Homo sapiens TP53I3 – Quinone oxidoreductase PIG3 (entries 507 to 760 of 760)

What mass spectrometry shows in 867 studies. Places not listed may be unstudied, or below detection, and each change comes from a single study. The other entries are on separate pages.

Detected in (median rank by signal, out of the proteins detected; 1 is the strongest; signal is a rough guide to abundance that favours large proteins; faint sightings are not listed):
- Huh7 cells (Homo sapiens with SARS coronavirus) [rank 4100 of 6500 (1 study)]
- HEK293 Flp-In cells [rank 4800 of 8400 (1 study)]
- white matter [rank 4300 of 6900 (1 study)]
- Ramos cells [rank 4300 of 6800 (1 study)]
- KYSE-270 cells [rank 4700 of 8300 (1 study)]
- thoracic aorta [rank 4300 of 6800 (1 study)]
- DAOY cells [rank 4500 of 7000 (1 study)]
- RC-K8 cells [rank 4800 of 7800 (1 study)]
- colorectal cancer organoids [rank 4500 of 6400 (1 study)]
- prostate cancer cells [rank 5100 of 8400 (2 studies, 4700 to 5500)]
- TEX cells [rank 4600 of 6800 (1 study)]
- cultured cancer cells [rank 5200 of 8300 (1 study)]
- LM2 cells [rank 4800 of 7400 (1 study)]
- A431 cells [rank 5100 of 7900 (1 study)]
- D283 Med cells [rank 6500 of 9600 (1 study)]

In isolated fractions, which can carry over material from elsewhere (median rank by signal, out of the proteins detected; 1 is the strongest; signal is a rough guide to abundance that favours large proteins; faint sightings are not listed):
- LS1034 cells, culture medium [rank 350 of 5700 (1 study)]
- lens, urea-insoluble fraction [rank 93 of 400 (1 study)]
- MCF10A cells, extracellular vesicles [rank 170 of 1300 (2 studies, 110 to 230)]
- endometrial stromal cells, culture medium [rank 130 of 620 (1 study)]
- A549 cells, culture medium [rank 300 of 2900 (2 studies, 290 to 300)]
- SW480 cells, culture medium [rank 410 of 5100 (1 study)]
- HUVEC, culture medium [rank 320 of 3100 (1 study)]
- myotubes, culture medium [rank 350 of 2500 (1 study)]
- brain microvascular endothelial cells, extracellular vesicles [rank 340 of 2200 (2 studies, 320 to 360)]
- MIA PaCa-2 cells, soluble fraction [rank 350 of 2000 (1 study)]
- pancreatic ductal adenocarcinoma cells, secretome [rank 480 of 3100 (1 study)]
- glioblastoma cells, culture medium [rank 410 of 2300 (1 study)]
- nasal epithelial cells, mucus [rank 540 of 4000 (1 study)]
- keratinocytes, culture medium [rank 410 of 1600 (1 study)]
- adipocytes, culture medium [rank 410 of 1600 (1 study)]
- mesenchymal stromal cells, extracellular vesicles [rank 490 of 2200 (1 study)]
- iPSC-derived astrocytes, extracellular vesicles [rank 730 of 3600 (1 study)]
- fibroblasts, cytosol (Homo sapiens with Murine respirovirus) [rank 940 of 5900 (1 study)]
- ASC52telo cells, extracellular vesicles [rank 810 of 3700 (1 study)]
- A549 cells, late endosomes (Homo sapiens with Influenza A virus) [rank 1100 of 7200 (1 study)]
- bronchial epithelial cells, mucus [rank 850 of 4000 (1 study)]
- engineered vascular tissue, soluble extract [rank 1200 of 8100 (1 study)]
- foreskin fibroblasts, cytoplasm [rank 1100 of 5900 (1 study)]
- fibroblasts, cytosol [rank 1100 of 6100 (1 study)]
- dental pulp stem cells, culture medium [rank 670 of 2300 (1 study)]
- iPSC-derived cardiac fibroblast matrix, decellularized extracellular matrix [rank 1100 of 5700 (1 study)]
- iPSC-derived astrocytes, extracellular vesicles (Homo sapiens with JC polyomavirus) [rank 890 of 3600 (1 study)]
- cancer-associated fibroblasts, culture medium [rank 990 of 4100 (1 study)]
- colorectal cancer cell lines, culture medium [rank 1100 of 4100 (1 study)]
- lung cancer cell lines, culture medium [rank 1200 of 4100 (1 study)]
- pancreatic cancer cell lines, culture medium [rank 1200 of 4100 (1 study)]
- A549 cells, early endosomes (Homo sapiens with Influenza A virus) [rank 1600 of 7400 (1 study)]
- IMR-90 cells, soluble fraction [rank 1700 of 7100 (1 study)]

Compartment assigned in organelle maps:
- cytosol [U2OS cells, HEK293 cells, SGBS adipocytes, SGBS preadipocytes, iNeurons, CFBE41o- cells, A549 cells]

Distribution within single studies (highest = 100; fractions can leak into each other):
- soft tissue cancer cell lines 100, autonomic ganglia cancer cell lines 84, liver cancer cell lines 41, lung cancer cell lines 35, down to bone cancer cell lines 12
- T47D cells 100, MDA-MB-157 cells 22, BT-20 cells 20, HCC38 cells 14, down to CAL-51 cells 10
- hepatic stellate cells 100, liver sinusoidal endothelial cells 87, Kupffer cells 17
- foreskin fibroblasts 100, induced pluripotent stem cells 57, embryoid bodies 54
- induced pluripotent stem cells 100, RKO cells 63, HT-29 cells 19
- Caki-2 cells 100, ACHN cells 14, A-498 cells 8
- T47D cells 100, HCC1937 cells 26, MDA-MB-415 cells 1, BT-20 cells 1, down to MCF7 cells 1
- A375 cells 100, RPMI-7951 cells 63, G-361 cells 54, SK-MEL-3 cells 50, down to SH-4 cells 11
- BE-13 cells 100, CCRF-HSB-2 cells 93, NALM-16 cells 87, MOLT-13 cells 76, down to DND-41 cells 11
- TT cells 100, SU.86.86 cells 6, COR-L24 cells 3, KYSE-270 cells 2
- HUVEC 100, iPSC-derived endothelial cells 37, induced pluripotent stem cells 13
- SK-N-AS cells 100, HEK293T cells 29, Jurkat cells 19, CAL-33 cells 5
- U2OS cells 100, RPE1 cells 54, HCT116 cells 13, HEK293T cells 11
- HuH-1 cells 100, HuH-6 cells 94, HLF cells 74, HLE cells 62, down to PH5CH hepatocytes 21
- NCI-H2030 cells 100, NCI-H1975 cells 71, SK-MEL-147 cells 68, LPS141 cells 67, down to K562 cells 14
- SW1990 cells 100, MIA PaCa-2 cells 73, AsPC-1 cells 64, PANC-1 cells 50, down to Panc 10.05 cells 29
- U2OS cells 100, HepG2 cells 90, A549 cells 60, RKO cells 40, down to GAMG cells 3
- HuH-1 cells 100, Huh-6 cells 94, HLF cells 73, HLE cells 62, down to PH5CM-LTb1 cells 14
- NCI-H1975 cells culture medium 100, NCI-H1437 cells culture medium 84, NCI-H23 cells culture medium 39
- NLF cells 100, SH-SY5Y cells 54, NBL-S cells 46
- A2780 cells 100, CaOV3 cells 77, NIH:OVCAR-3 cells 67, JHOC-5 cells 64, down to IGROV1 cells 25
- fractions of neural stem cells: cytosol 100, whole 84, nucleus 24
- MOLM-16 cells 100, K562 cells 24
- MCF10A cells 100, MDA-MB-231 cells 2, BT-549 cells 2

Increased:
- gefitinib (48 h) vs untreated, both with control siRNA — human A431 epidermoid carcinoma cells — 1.4x (n=3)
- cisplatin-resistant vs control — human A549 lung adenocarcinoma cells — 3x (n=3)
- actinomycin D + nutlin-3a vs untreated — human A549 lung carcinoma cells (lysate) — 13x (n=3)
- bleomycin (60 ug/mL, 72 h) vs DMSO control — human A549 lung adenocarcinoma cells — 4.2x (n=5)
- dexamethasone (1 µM, 48 h) vs untreated — human A549 lung adenocarcinoma cells — 1.9x (n=4)
- cisplatin vs dimethylformamide vehicle — human A549 lung carcinoma cells — 3x (n=5)
- SARS-CoV-2 infection (24 h) vs mock — human A549-ACE2 cells — 1.6x (n=4)
- tubercidin vs DMSO, SARS-CoV infected — human A549-ACE2 cells — 1.7x (n=4)
- tubercidin vs DMSO, SARS-CoV-2 infected — human A549-ACE2 cells — 1.7x (n=4)
- TGF-β1 (2 ng/ml, days 7-13) vs untreated, both at day 13 — primary human alveolar type 2 epithelial cells cultured in decellularized human lung slices (newly synthesized proteins) — 6.6x (n=4)
- about 31-33 weeks vs about 20 weeks of gestation — albumin-depleted amniotic fluid from pregnant women — 1.8x (n=7)
- osteogenic induction for 14 days vs growth medium (day 0), mock control cells — human ASC/TERT1 adipose-derived mesenchymal stem cells carrying an empty vector — 2.2x (n=3)
- osteogenic induction for 14 days vs growth medium (day 0), control shRNA cells — human ASC/TERT1 adipose-derived mesenchymal stem cells carrying a control shRNA vector — 2.5x (n=3)
- EBV infection (4 days) vs uninfected — primary B cells isolated from human peripheral blood and cultured — 2.1x (n=3)
- EBV infection (7 days) vs uninfected — primary B cells isolated from human peripheral blood and cultured — 3.2x (n=3)
- EBV infection (14 days) vs uninfected — primary B cells isolated from human peripheral blood and cultured — 3.2x (n=3)
- EBV infection (28 days) vs uninfected — primary B cells isolated from human peripheral blood and cultured — 3.6x (n=3)
- SARS-CoV-2 infection (24 h) vs mock — human Calu-3 cells — 1.5x (n=3)
- Torin vs DMSO — cultured human cells (FamC set) — 1.5x (n=4)
- STM METTL3 inhibitor vs DMSO — secreted proteins in conditioned medium of cultured human cells — 1.4x (n=4)
- rosiglitazone vs solvent control — adipocytes differentiated in culture from stromal vascular fraction cells of human subcutaneous adipose tissue — 1.7x (n=7)
- invasive carcinoma vs FOXJ1-negative epithelium — laser-microdissected epithelial cells from human fallopian tube lesions and high-grade serous carcinoma — 1.7x (n=6)
- cerebral amyloid angiopathy vs non-demented controls (Braak 0-3) — frontal cortex tissue homogenates from human donors — 1.7x (n=5)
- YRDC knockdown vs control knockdown, both in high threonine medium — human GSC456 glioblastoma stem cells — 1.6x (n=4)
- gefitinib-resistant HCC827/GR vs parental HCC827 — human HCC827 lung adenocarcinoma cells — 2.3x (n=3)
- TGFB1 (10 ng/mL, 48 h) vs untreated — human HCCLM3 hepatocellular carcinoma cells — 1.7x (n=3)
- auxin-induced UPF1 depletion (15 h) vs DMSO — human HCT116 cells with auxin-inducible degron-tagged UPF1 — 1.6x (n=5)
- auxin-induced UPF1 depletion (18 h) vs DMSO — human HCT116 cells with auxin-inducible degron-tagged UPF1 — 1.9x (n=5)
- auxin-induced UPF1 depletion (24 h) vs DMSO — human HCT116 cells with auxin-inducible degron-tagged UPF1 — 2.1x (n=4)
- ATP5F1B knockout vs wild type — human HEK293 cells — quantified only in ATP5F1B KO (n=3)
- chronic heat stress 39 °C for 4 days vs 37 °C, Hsp90α knockout — human HEK293T cells — 1.9x (n=3)
- chronic heat stress 39 °C for 4 days vs 37 °C, Hsp90β knockout — human HEK293T cells — 2.7x (n=3)
- day 12 of hepatogenic differentiation vs day 0 undifferentiated — human induced pluripotent stem cells undergoing hepatogenic differentiation — 2x (n=4)
- day 12 of HC3X differentiation vs day 0 undifferentiated — human induced pluripotent stem cells undergoing hepatogenic differentiation — 2.3x (n=4)
- day 20 of HC3X differentiation vs day 0 undifferentiated — human induced pluripotent stem cells undergoing hepatogenic differentiation — 2.7x (n=4)
- miR-940 overexpression vs control pre-miR transfection — human HT-1080 fibrosarcoma cells — 3x (n=4)
- PHD2 and GSTP1 double knockout vs control — human HT29 colorectal cancer cells — 5.1x (n=3)
- ionizing radiation-induced senescence vs proliferating cells — human hTERT RPE-1 retinal pigment epithelial cells — 1.9x (n=4)
- Zika virus infection vs mock, in empty-vector control cells — human Huh7.5 hepatoma cells transduced with lentivirus — 2.7x (n=4)
- dengue virus 2 infection vs mock, in empty-vector control cells — human Huh7.5 hepatoma cells transduced with lentivirus — 2.8x (n=5)
- replicative senescent vs proliferative — NP-40-insoluble fraction of human IMR90 lung fibroblasts — 2.2x (n=4)
- replicative senescent vs proliferative, both ATP-supplemented — NP-40-insoluble fraction of human IMR90 lung fibroblasts — 2.8x (n=4)
- replicative senescent vs proliferative — NP-40-soluble fraction of human IMR90 lung fibroblasts — 1.6x (n=4)
- replicative senescent vs proliferative, both ATP-supplemented — NP-40-soluble fraction of human IMR90 lung fibroblasts — 1.6x (n=4)
- Inflachromene (5 days) vs untreated — proliferative early-passage human IMR90 lung fibroblasts — 2.6x (n=3)
- serum starvation (0.01% FBS, 1 day) vs complete medium — proliferative early-passage human IMR90 lung fibroblasts — 1.8x (n=3)
- replicative senescence vs proliferative cells — human IMR90 lung fibroblasts — 1.5x (n=4)
- replicative senescence vs proliferative — human IMR90 lung fibroblasts — 1.5x (n=4)
- replicative senescence vs proliferative, both treated with 8 uM Bortezomib for 4 h — human IMR90 lung fibroblasts — 1.6x (n=4)
- day 4 vs day 0 of neuronal differentiation — H9 human embryonic stem cells differentiating into induced neurons by NGN2 induction — 2.1x (n=2)
- day 6 vs day 0 of neuronal differentiation — H9 human embryonic stem cells differentiating into induced neurons by NGN2 induction — 1.9x (n=2)
- day 8 vs day 0 of neuronal differentiation — H9 human embryonic stem cells differentiating into induced neurons by NGN2 induction — 1.8x (n=2)
- day 10 vs day 0 of neuronal differentiation — H9 human embryonic stem cells differentiating into induced neurons by NGN2 induction — 2x (n=2)
- day 12 vs day 0 of neuronal differentiation — H9 human embryonic stem cells differentiating into induced neurons by NGN2 induction — 1.8x (n=2)
- day 7 of neuronal induction vs undifferentiated iPSCs — human iPSC-derived cells carrying doxycycline-inducible NGN2, cultured feeder-free — 1.6x (n=3)
- day 60 vs day 5 of maturation, wild type — human iPSC-derived cardiomyocytes — 2x (n=3)
- day 60 vs day 5 of maturation, cTnC D65A mutant — human iPSC-derived cardiomyocytes — 2.3x (n=3)
- iPSC-derived endothelial cells (day 21) vs undifferentiated iPSCs — human iPSC-derived endothelial cells vs human induced pluripotent stem cells — 2.9x (n=3)
- day 17 of differentiation vs day 0 — human induced pluripotent stem cells differentiated into keratinocytes in culture — 2.1x (n=5)
- day 10 of neuronal differentiation vs undifferentiated iPSCs — human KOLF2.1J iPSCs differentiated into neurons in culture — 2.2x (n=5)
- day 14 of neuronal differentiation vs undifferentiated iPSCs — human KOLF2.1J iPSCs differentiated into neurons in culture — 2.1x (n=5)
- day 1 vs day 0 of doxycycline-induced NGN3 differentiation — human NGN3-inducible iPSC-derived neurons (NGN3m line) differentiated in culture — 2.4x (n=3)
- day 3 vs day 0 of doxycycline-induced NGN3 differentiation — human NGN3-inducible iPSC-derived neurons (NGN3m line) differentiated in culture — 2.7x (n=3)
- basal-out suspension culture vs Matrigel culture, both in differentiation medium for 6 days — human jejunal enteroids derived from adult stem cells — 3.2x (n=4)
- apical-out suspension culture vs Matrigel culture, both in differentiation medium for 6 days — human jejunal enteroids derived from adult stem cells — 4.7x (n=4)
- chronic BRAF-inhibitor resistant vs parental, both DMSO-treated — human K029A melanoma cells — 5x (n=3)
- imatinib-resistant ImR vs parental K562, both drug-free — human K562 chronic myeloid leukemia cells and their imatinib-resistant derivative ImR — 1.5x (n=4)
- day 34 vs day 22 of differentiation — kidney organoids differentiated from human induced pluripotent stem cells — 2.2x (n=3)
- TGF-β1 (48 h) vs untreated — culture medium of human kidney PDGFRβ+ mesenchymal cells — 1.6x (n=3)
- TGF-β1 (72 h) vs untreated — culture medium of human kidney PDGFRβ+ mesenchymal cells — 1.6x (n=3)
- TGF-β1 (96 h) vs untreated — culture medium of human kidney PDGFRβ+ mesenchymal cells — 1.8x (n=3)
- hepatocellular carcinoma tumor vs adjacent non-tumor tissue — liver tissue from patients with hepatocellular carcinoma — 3x (n=124)
- lymphocyte-rich hepatocellular carcinoma vs adjacent normal tissue — formalin-fixed paraffin-embedded liver tissue from patients with hepatocellular carcinoma — 3.1x (n=13)
- severe alcohol-related hepatitis vs healthy liver — RIPA-soluble protein fraction of human liver tissue — 1.8x (n=11)
- day 15 of differentiation vs day 0, wild type — human LUHMES cells differentiated towards neurons in culture — 3.6x (n=3)
- M1 macrophages vs monocytes — monocyte-derived myeloid cells from healthy human blood donors vs monocytes from healthy human blood donors — 3.3x (n=3)
- M2 macrophages vs monocytes — monocyte-derived myeloid cells from healthy human blood donors vs monocytes from healthy human blood donors — 3.5x (n=3)
- TGF-β1 (10 days) vs untreated — human MCF10A cells — 4.5x (n=2)
- palbociclib (7 days) vs DMSO, in serum-containing medium — human MDA-MB-231 breast cancer cells — 1.7x (n=2)
- palbociclib (7 days) vs DMSO, serum-free medium for the last 24 h — human MDA-MB-231 breast cancer cells — 1.6x (n=3)
- palbociclib (7 days) vs DMSO — serum-free culture medium of human MDA-MB-231 breast cancer cells — 1.8x (n=3)
- radioresistant vs parental (radiosensitive) — human MDA-MB-231 triple-negative breast cancer cells — 1.8x (n=3)
- wild-type FLI1 overexpression vs empty vector — human MEG-01 megakaryoblastic cells — 1.6x (n=4)
- doxycycline-induced CTTN knockdown vs uninduced — Mel-167 circulating melanoma tumor cell line with doxycycline-inducible CTTN shRNA — 2.9x (n=3)
- E14 (1 µM, 18 h) vs DMSO — human MM.1S multiple myeloma cells — 1.9x (n=4)
- PMA (96 h) vs untreated — human MO3.13 oligodendroglial cell line — 1.5x (n=3)
- day 10 vs day 1 of differentiation, with IGF1 — primary human myotubes differentiated in culture from skeletal muscle myoblasts in serum-free medium — 1.7x (n=4)
- TGF-beta (24 h) vs unstimulated — human NCI-H1975 lung carcinoma cells — 1.6x (n=3)
- day 21 neural stem cells vs day 0 iPSCs — 3D neural stem cell spheroids derived from human SBAD2 iPSCs by neural induction vs human SBAD2 induced pluripotent stem cells — 1.9x (n=5)
- DOT1L inhibitor plus EZH2 inhibitor vs DMSO — human OCI-Ly8 diffuse large B cell lymphoma cells — 1.8x (n=4)
- RMC-7977 (168 h) vs DMSO — human PANC-1 pancreatic cancer cells — 2.7x (n=3)
- pancreatoblastoma vs normal — formalin-fixed paraffin-embedded pancreas tissue from people — 2x (n=9)
- pancreatic ductal adenocarcinoma vs normal — formalin-fixed paraffin-embedded pancreas tissue from people — 2.1x (n=9)
- day 59 duct-like organoids vs day 13 pancreatic progenitors — pancreatic cells differentiated in vitro from human embryonic stem cell line HUES8 — 1.5x (n=3)
- crenolanib vs PDGFB — conditioned medium of human pancreatic stellate cells — 1.9x (n=3)
- STAU1 knockdown vs control — human RD embryonal rhabdomyosarcoma cells — 3.1x (n=3)
- day 8 vs day 0 of neuronal induction, 2D culture — human ReNcell neural stem cells differentiated into neurons — 1.4x (n=2)
- day 18 vs day 0 of neuronal induction, 2D culture — human ReNcell neural stem cells differentiated into neurons — 1.9x (n=2)
- palbociclib 6 days vs 2 days — human RPE1 cells arrested in G1 with palbociclib — 1.3x (n=3)
- retinoic acid (7 days) vs vehicle — human SH-SY5Y neuroblastoma cells — quantified only in RA 7 d (n=3)
- FT671 vs DMSO, undifferentiated — human SH-SY5Y neuroblastoma cells — 3.5x (n=3)
- differentiation for 10 days vs undifferentiated, wild type — human SH-SY5Y neuroblastoma cells — 1.5x (n=3)
- 500 nM decitabine vs untreated — human SKOV3-IP1 ovarian cancer cells — 2.3x (n=3)
- MZ1-resistant vs parental — human SUM159 breast cancer cells — 2.4x (n=4)
- early-onset Alzheimer's disease vs age-matched cognitively unimpaired younger controls — post-mortem middle temporal lobe grey matter from human donors — 4.4x (n=11)
- 2% DMSO vs N2B27 medium without DMSO — human naive pluripotent stem cells differentiated in 2D culture toward trophectoderm — 2x
- Nutlin-3a (24 h) vs DMSO, in parental cells — human U2OS osteosarcoma cells — 2.2x (n=10)
- Nutlin-3a (24 h) vs DMSO, in RFX7 knock-out cells — human U2OS osteosarcoma cells — 2.1x (n=10)

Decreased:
- 22Rv1 prostate cancer cells vs benign RWPE-1 cells, both in MEM — human 22Rv1 prostate cancer cells vs human RWPE-1 benign prostate epithelial cells — 10x (n=3)
- SARS-CoV-2 infection vs mock — primary human brain astrocytes cultured from healthy cortical tissue — 1.3x (n=3)
- HIV-1 and SARS-CoV-2 co-infection vs mock — primary human brain astrocytes cultured from healthy cortical tissue — 1.5x (n=3)
- BT-549 triple-negative breast cancer cells vs non-tumorigenic MCF-10A cells — human BT-549 breast cancer cells vs human MCF-10A breast epithelial cells — 56x (n=9)
- 3D culture vs 2D culture — human C3A hepatocellular carcinoma cells — 2.1x (n=3)
- 96 h after BCR stimulation vs before stimulation — primary chronic lymphocytic leukemia B cells from peripheral blood of patients, cultured ex vivo — 1.8x (n=6)
- cortical organoids (IDMA medium) vs undifferentiated iPSCs — 10-week cortical organoids differentiated from human induced pluripotent stem cells vs human induced pluripotent stem cells (UCLiOO017-A-1 line) — 2.9x (n=3)
- cortical organoids (BrainPhys medium) vs undifferentiated iPSCs — 10-week cortical organoids differentiated from human induced pluripotent stem cells vs human induced pluripotent stem cells (UCLiOO017-A-1 line) — 2.3x (n=3)
- conversion into adipocyte-like cells vs non-converted fibroblasts — normal human dermal fibroblasts cultured in vitro — 2.5x (n=6)
- 60 days of differentiation vs undifferentiated stem cells — human neocortex-derived neuroepithelial stem cell cultures — 2x (n=3)
- 120 days of differentiation vs undifferentiated stem cells — human neocortex-derived neuroepithelial stem cell cultures — 1.9x (n=2)
- UVA irradiation (7 days) vs unirradiated — primary normal human epidermal keratinocytes (NHEK) expanded in culture — quantified only in control 7 d (n=3)
- active eosinophilic esophagitis vs controls without active disease — esophageal biopsies from people — 2x (n=15)
- 5 µM FRB44 vs untreated — patient-derived GNS166 glioma stem cells cultured as adherent neural stem cell cultures — 1.7x (n=4)
- 5 µM FRB56 vs untreated — patient-derived GNS166 glioma stem cells cultured as adherent neural stem cell cultures — 1.6x (n=4)
- BRG1 knockout after 8 months vs early time point — human HCT116 colorectal cancer cells — 1.4x (n=2)
- indisulam (24 h) vs DMSO — human HCT116 cells — 1.5x (n=6)
- HCMV infection (72 h) vs mock, in wild-type cells — human HFF-1 foreskin fibroblasts — 1.8x (n=4)
- MG132 (from 2 h after infection) vs no MG132, in vaccinia virus infection at 12 h — human HFFF-TERT fibroblasts — 1.3x (n=3)
- MERS-CoV infection (24 h) vs mock — human Huh7 hepatoma cells — 1.3x (n=3)
- iPSC 201B7 vs parental dermal fibroblasts — human induced pluripotent stem cells 201B7 vs human dermal fibroblasts HDF1388 in culture — 3.1x (n=3)
- day 5 vs day 3 of doxycycline-induced NGN3 differentiation — human NGN3-inducible iPSC-derived neurons (NGN3m line) differentiated in culture — 2.8x (n=3)
- day 4 of differentiation vs day 0 iPSCs — human Ff-I01 iPSCs differentiated into hepatocyte-like cells in 2D culture — 2.8x (n=2)
- day 7 of differentiation vs day 0 iPSCs — human Ff-I01 iPSCs differentiated into hepatocyte-like cells in 2D culture — 4.1x (n=3)
- day 9 of differentiation vs day 0 iPSCs — human Ff-I01 iPSCs differentiated into hepatocyte-like cells in 2D culture — 2.6x (n=3)
- day 11 of differentiation vs day 0 iPSCs — human Ff-I01 iPSCs differentiated into hepatocyte-like cells in 2D culture — 3.1x (n=3); this study has 3 more such comparisons
- LNCaP prostate cancer cells vs benign RWPE-1 cells, both in MEM — human LNCaP prostate cancer cells vs human RWPE-1 benign prostate epithelial cells — 1.9x (n=3)
- squamous cell carcinoma vs adenocarcinoma — early-stage non-small cell lung cancer tumours — 1.3x (n=32)
- doxycycline-induced expanded PABPN1 (Ala16) vs vehicle — cytosolic fraction of human MB135 myoblasts with inducible PABPN1 Ala16 — 1.5x (n=3)
- tamoxifen-resistant (TAMR) vs parental, both serum-starved and unstimulated — human MCF7 breast cancer cells — 3.5x (n=3)
- tamoxifen-resistant (TAMR) cells with 4-hydroxytamoxifen vs parental cells in normal medium — human MCF7 breast cancer cells — 2.4x (n=3)
- Melbourne Medium vs conventional DMEM, both in 2D culture — human MDA-MB-231 breast cancer cells — 1.7x (n=4)
- MDA-MB-231 triple-negative breast cancer cells vs non-tumorigenic MCF-10A cells — human MDA-MB-231 breast cancer cells vs human MCF-10A breast epithelial cells — 37x (n=9)
- long-term zinc treatment vs untreated — human PC-3 prostate cancer cells — 1.9x (n=3)
- HFrEF without right ventricular dysfunction vs non-failing donor hearts — right ventricular myocardium of human hearts — 1.8x (n=10)
- HFrEF with right ventricular dysfunction vs non-failing donor hearts — right ventricular myocardium of human hearts — 2.5x (n=10)
- differentiated vs undifferentiated, wild type — human SH-SY5Y neuroblastoma cells — 3x (n=3)
- retinoic acid in 10% FBS for 6 days vs undifferentiated — human SH-SY5Y neuroblastoma cells — 1.9x (n=3)
- retinoic acid then retinoic acid plus TPA in 10% FBS for 6 days vs undifferentiated — human SH-SY5Y neuroblastoma cells — 2.3x (n=3)
- retinoic acid in 3% FBS for 6 days vs undifferentiated — human SH-SY5Y neuroblastoma cells — 2.1x (n=3)
- retinoic acid then retinoic acid plus TPA in 3% FBS for 6 days vs undifferentiated — human SH-SY5Y neuroblastoma cells — 2x (n=3)
- CPSF6 knockdown vs non-silencing control, both at 37 °C — human U-2 OS osteosarcoma cells — 1.5x (n=4)
- TBXT-inhibiting DARPin D4 vs control DARPin E3_5, both with non-targeting sgRNA — human UM-Chor1 chordoma cells expressing Cas9 — 1.7x (n=3)
- TBXT-inhibiting DARPin D4 vs control DARPin E3_5, both with IGFBP3 knockout — human UM-Chor1 chordoma cells expressing Cas9 — 2.1x (n=3)

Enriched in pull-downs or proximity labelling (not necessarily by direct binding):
- 6psHA pull-down vs biotin alone — pull-downs with NeutrAvidin beads from lysates of human bone marrow stromal cells — quantified only in 6psHA (n=5)
- 1 µM XO44 probe vs no probe (DMSO only) — XO44 probe pull-downs from human MV4-11 cells — quantified only in Probe only (n=2)

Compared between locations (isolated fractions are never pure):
- late vs early endosomes, infected without amphotericin B — Homo sapiens A549 cells — 1.6x higher (n=3)
- primary adipocytes vs stromal vascular fraction — Homo sapiens — 2.1x lower (n=7)
- heparin cation exchange peak vs protein extract — guanidine-HCl extracts of thoracic aortic aneurysm tissue from patients — quantified only in CEX heparin peak (n=4)
- immune-enriched vs tumor-enriched cellular neighborhood — archival FFPE triple-negative breast cancer tissue, laser-microdissected cellular neighborhoods — 1.8x higher (n=4)
- supermeres vs extracellular vesicle pellet, 3D culture — conditioned medium of human DiFi colorectal cancer cells — quantified only in Supermere 3D (n=3)
- embryonic stem cells vs foreskin fibroblasts — Homo sapiens — 2x lower (n=3)
- FOXJ1-positive vs FOXJ1-negative epithelium — laser-microdissected epithelial cells from human fallopian tube lesions and high-grade serous carcinoma — 2x lower (n=25)
- fibroblasts vs iPSCs — Homo sapiens — 1.8x higher (n=3)
- foreskin fibroblasts vs HS980 embryonic stem cells — Homo sapiens — 1.5x higher (n=3)
- immortalized HCMEC/D3 cells vs primary HBMVEC — Homo sapiens — 2.5x lower (n=3)
- HepG2 cells vs PH5CH hepatocytes — Homo sapiens — 1.9x higher (n=3)
- HLE cells vs PH5CH hepatocytes — Homo sapiens — 3x higher (n=3)
- HT-29 cells vs iPSCs — Homo sapiens — 4.7x lower (n=3)
- HUVECs vs iPSCs — Homo sapiens — 6.8x higher (n=3)
- hiPS cells vs HEK293 cells, both carrying inducible KRAB-dCas9 — Homo sapiens — 74x higher (n=3)
- KURAMOCHI vs NIHOVCAR3 cells — Homo sapiens — 2.2x lower (n=6)
- KURAMOCHI vs CAOV3 cells — Homo sapiens — 2.7x lower (n=6)
- nucleus vs whole cell input — human neural stem cells — 2.7x lower (n=4)
- nucleus vs cytosol — human neural stem cells — 3.5x lower (n=4)
- hSYN1::dTomato+ neurons vs SOX2::EGFP+ progenitors at day 60 — Homo sapiens — 1.5x lower (n=3)
- hSYN1::dTomato+ neurons vs SOX2::EGFP+ progenitors at day 90 — Homo sapiens — 1.7x lower (n=3)
- hSYN1::dTomato+ neurons vs SOX2::EGFP+ progenitors at day 120 — Homo sapiens — 1.5x lower (n=3)
- ductal organoids vs exocrine tissue — Homo sapiens — 3x lower (n=2)
- islets vs exocrine tissue, non-pregnant — Homo sapiens — 1.7x lower (n=6)
- stroma vs tumor epithelium — Homo sapiens — 1.6x higher (n=15)
- RKO cells vs iPSCs — Homo sapiens — 1.6x lower (n=3)
- fibroblast-like synoviocytes vs mesenchymal stromal cells — Homo sapiens — 1.6x lower (n=5)